## Homo sapiens TMEM30B Cell cycle control protein 50B

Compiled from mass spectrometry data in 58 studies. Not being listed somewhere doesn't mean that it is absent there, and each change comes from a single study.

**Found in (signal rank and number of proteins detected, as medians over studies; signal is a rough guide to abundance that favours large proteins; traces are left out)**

• jejunal enteroids | rank 470 of 6700 (1 study)
• jejunal mucosa | rank 540 of 6400 (1 study)
• colon goblet cells | rank 600 of 6800 (1 study)
• jejunal enterocytes | rank 860 of 6200 (1 study)
• transplanted colon organoids | rank 940 of 4700 (1 study)
• colon organoids | rank 1200 of 7500 (1 study)
• pancreas | rank 1500 of 6200 (1 study)
• colorectal adenoma | rank 2100 of 5200 (2 studies, 1700 to 2400)
• KM12C cells | rank 2400 of 6800 (1 study)
• intestine | rank 1500 of 2600 (1 study)
• intestinal organoid monolayers (Homo sapiens with microbial community) | rank 2500 of 6300 (1 study)
• patient-derived tumoroids | rank 2600 of 6600 (1 study)
• colon | rank 2200 of 4400 (4 studies, 2100 to 3500)
• SW1463 cells | rank 3200 of 8600 (1 study)
• colon mucosa | rank 2600 of 4600 (2 studies, 2300 to 3000)
• KM12SM cells | rank 3200 of 6700 (1 study)
• enteroids | rank 3100 of 6300 (1 study)
• urinary bladder | rank 2700 of 4600 (1 study)
• H441 cells | rank 3500 of 7700 (2 studies, 3400 to 3600)
• sperm | rank 3300 of 6800 (2 studies, 2800 to 3800)
• exocrine pancreas | rank 3100 of 5800 (2 studies, 2400 to 3800)
• bile duct | rank 2800 of 4600 (1 study)
• Merkel cell carcinoma xenograft tumor (Homo sapiens with Mus musculus) | rank 4400 of 11000 (1 study)
• Calu-3 cells | rank 3600 of 7400 (2 studies, 3100 to 4200)
• KM12 cells | rank 3500 of 6700 (1 study)
• keratinocytes | rank 2900 of 4300 (1 study)
• prostate cancer organoids | rank 3800 of 7100 (1 study)
• Calu-3 cells (Homo sapiens with Severe acute respiratory syndrome coronavirus 2) | rank 3900 of 7500 (2 studies, 3300 to 4500)
• pancreatic stroma | rank 3500 of 5300 (1 study)
• OV231 cells | rank 4000 of 7200 (1 study)
• exocrine pancreas parenchyma | rank 3700 of 5900 (1 study)
• Caco-2 cells | rank 3900 of 6300 (2 studies, 3000 to 4900)
• colorectal tumor | rank 5500 of 10000 (1 study)
• MCF7 cells | rank 4800 of 7600 (3 studies, 4000 to 4900)
• Caco-2 cells (Homo sapiens with Severe acute respiratory syndrome coronavirus 2) | rank 4800 of 7400 (1 study)
• mammary xenograft tumor (Homo sapiens with Mus musculus) | rank 5000 of 8100 (1 study)
• HT-29 cells | rank 5800 of 9400 (2 studies, 5300 to 6300)
• LS1034 cells | rank 5400 of 7900 (1 study)
• SNU-C5 cells (Homo sapiens with Escherichia coli) | rank 6200 of 9100 (1 study)
• LS180 cells | rank 7500 of 11000 (1 study)

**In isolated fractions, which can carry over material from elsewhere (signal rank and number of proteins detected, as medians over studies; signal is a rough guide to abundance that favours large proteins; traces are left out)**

• amniotic fluid, extracellular vesicles | rank 710 of 4100 (2 studies, 310 to 1100)

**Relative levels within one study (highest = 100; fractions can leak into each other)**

• upper aerodigestive tract cancer cell lines 100, pancreas cancer cell lines 47, stomach cancer cell lines 46, esophagus cancer cell lines 45, down to endometrium cancer cell lines 11
• HCC70 cells 100, MCF7 cells 89, SK-BR-3 cells 71, HCC1954 cells 66, down to BT-549 cells 35
• SUM185PE cells 100, MDA-MB-453 cells 61, HCC1937 cells 53, HCC1599 cells 48, down to BT-549 cells 41

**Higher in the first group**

• differentiated cells vs stem cells — differentiated epithelial cells of human colon organoids grown in vitro vs stem cells of human colon organoids grown in vitro — 1.6× (n=3)
• day 17 of differentiation vs day 0 — human induced pluripotent stem cells differentiated into keratinocytes in culture — 2.5× (n=5)
• basal-out suspension culture vs Matrigel culture, both in differentiation medium for 6 days — human jejunal enteroids derived from adult stem cells — 1.7× (n=4)
• STARD7 shRNA knockdown vs control shRNA — human MCF7 breast cancer cells — 2× (n=3)
• 2% DMSO vs N2B27 medium without DMSO — human naive pluripotent stem cells differentiated in 2D culture toward trophectoderm — 1.6×

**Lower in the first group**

• term vs second trimester gestation — extracellular vesicles isolated from human amniotic fluid — 2.5× (n=6)
• colon tumour vs non-tumour mucosa — extracellular vesicles isolated from the interstitium of human colon tissue — 3.2× (n=10)
• colorectal cancer tumor vs adjacent normal tissue — colon tissue from colorectal cancer patients — 2× (n=45)
• colorectal cancer vs adenoma — colorectal carcinoma tissue vs colorectal adenoma tissue — 3.1× (n=30)
• invasive carcinoma vs FOXJ1-negative epithelium — laser-microdissected epithelial cells from human fallopian tube lesions and high-grade serous carcinoma — 2.4× (n=6)
• gefitinib-resistant HCC827/GR vs parental HCC827 — human HCC827 lung adenocarcinoma cells — quantified only in HCC827 parental (n=3)
• Crohn's disease vs healthy control — intestinal biopsies (ileum or colon) from newly diagnosed, treatment-naive patients and healthy controls — 2.3× (n=67)
• passage 0 vs day 17 of differentiation — human induced pluripotent stem cells differentiated into keratinocytes in culture — 1.8× (n=5)
• hepatocellular carcinoma vs intrahepatic cholangiocarcinoma on normal liver — fresh-frozen tumour tissue from patients with liver or bile duct cancers — 2.6× (n=6)
• LNCaP prostate cancer cells vs benign RWPE-1 cells, both in MEM — human LNCaP prostate cancer cells vs human RWPE-1 benign prostate epithelial cells — quantified only in RWPE-1 MEM (n=3)
• long-term estrogen deprivation vs parental regular medium — human MCF7 breast cancer cells — 1.6× (n=3)
• wheldone (1 µM, 24 h) vs DMSO — human OV231 ovarian cancer cells — 1.7× (n=3)

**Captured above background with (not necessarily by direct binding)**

• Ac4GalNAz-labelled pull-down vs vehicle (DMSO) pull-down — streptavidin pull-downs of newly synthesized extracellular matrix proteins from human NCI-H358 lung carcinoma cell tumoroids — quantified only in tumoroid Ac4GalNAz (n=4)